== PP_3784, Conserved domain protein in Pseudomonas putida [Q88GE0] ==

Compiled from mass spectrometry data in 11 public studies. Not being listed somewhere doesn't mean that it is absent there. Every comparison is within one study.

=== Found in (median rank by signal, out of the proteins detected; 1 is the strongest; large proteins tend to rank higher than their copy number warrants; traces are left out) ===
- cultured cells | rank 130 of 2000 (10 studies, middle half 95 to 210)

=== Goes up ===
- CRISPRi of PP_0812, PP_0815 vs control strain — Pseudomonas putida KT2440 isoprenol-producing CRISPRi strains — 78-fold (n=3)
- CRISPRi of PP_0812, PP_4189 vs control strain — Pseudomonas putida KT2440 isoprenol-producing CRISPRi strains — 24-fold (n=3)
- CRISPRi of PP_0813, PP_0814, PP_1769 vs control strain — Pseudomonas putida KT2440 isoprenol-producing CRISPRi strains — 12-fold (n=3)
- 0.5 uM PQQ vs DMSO, start-phase culture — Pseudomonas putida KT2440 cells — 1.9-fold (n=4)
- 50 uM PQQ vs DMSO, start-phase culture — Pseudomonas putida KT2440 cells — 1.7-fold (n=4)

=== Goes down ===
- L-malate added to D-alanine vs D-alanine alone — engineered Pseudomonas putida KT2440 strain grown in M9 minimal medium — 8.8-fold (n=3)
- p-coumarate added to D-alanine and L-malate vs D-alanine and L-malate alone — engineered Pseudomonas putida KT2440 strain grown in M9 minimal medium — 2.2-fold (n=3)
- acetate vs glucose as carbon source — Pseudomonas putida KT2440 wild-type strain cultures — 8.6-fold (n=3)
- glucose with acetate vs glucose alone — Pseudomonas putida KT2440 wild-type strain cultures — 1.6-fold (n=3)
- evolved strain LSM1 vs parental strain JE3692, both in glucose minimal medium — cells of engineered Pseudomonas putida KT2440 strains — 32-fold (n=4)
- 0.5 g/L isoprenol vs glucose — Pseudomonas putida KT2440 wild-type cells carrying plasmid pTE518 — 2-fold (n=2)
- 1 g/L isoprenol vs glucose — Pseudomonas putida KT2440 wild-type cells carrying plasmid pTE518 — 3.2-fold (n=2)
- 48 h vs 8 h in tubes — Pseudomonas putida KT2440 engineered strain 2595 — 2.3-fold (n=3)
- acetate vs glucose as sole carbon source — rhamnolipid-producing Pseudomonas putida JAG1 (KT2440 derivative) cells grown in M9 mineral medium — 39-fold (n=5)
- acetate-evolved clone vs parental strain, both grown in 100 mM acetate — genome-reduced Pseudomonas putida KT2440 SEM1.4 cells grown on acetate minimal medium — quantified only in Parental (n=4)
- gacA E197K and fabB L77P double mutant vs parental strain, both grown in 100 mM acetate — genome-reduced Pseudomonas putida KT2440 SEM1.4 cells grown on acetate minimal medium — quantified only in Parental (n=4)